SOD2 (Superoxide dismutase), Felis catus

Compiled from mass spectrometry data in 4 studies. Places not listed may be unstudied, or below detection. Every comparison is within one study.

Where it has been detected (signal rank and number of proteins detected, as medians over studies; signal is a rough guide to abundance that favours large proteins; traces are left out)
• oocytes — rank 140 of 3200 (1 study)
• skeletal muscle — rank 220 of 2100 (1 study)
• brain — rank 280 of 1300 (1 study)
• renal cortex — rank 710 of 2600 (1 study)
• connective tissue — rank 590 of 1800 (1 study)
• renal medulla — rank 710 of 2400 (1 study)